rpl13a – Large ribosomal subunit protein uL13, Danio rerio [Q7ZUR9]

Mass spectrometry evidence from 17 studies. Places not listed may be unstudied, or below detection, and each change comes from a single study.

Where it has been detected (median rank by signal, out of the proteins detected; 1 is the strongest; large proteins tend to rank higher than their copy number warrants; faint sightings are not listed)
gut	no. 45 of 480 (1 study)
PAC2 cells	no. 160 of 6400 (1 study)
larval trunk	no. 160 of 5700 (1 study)
larva	no. 160 of 3700 (2 studies, 120 to 210)
endothelial cells	no. 130 of 2000 (1 study)
liver	no. 180 of 3000 (2 studies, 170 to 190)
embryo	no. 220 of 1500 (3 studies, 190 to 900)
atrium	no. 760 of 5300 (1 study)
ventricle	no. 750 of 5000 (1 study)
sperm	no. 810 of 4700 (1 study)
testis	no. 570 of 1100 (1 study)
gastrointestinal tract	no. 820 of 1700 (1 study)
eye	no. 850 of 1700 (2 studies, 350 to 1400)

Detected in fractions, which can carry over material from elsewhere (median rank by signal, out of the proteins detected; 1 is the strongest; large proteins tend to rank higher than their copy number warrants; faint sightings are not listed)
lens, cortex	no. 120 of 1600 (1 study)
lens, nucleus	no. 190 of 1500 (1 study)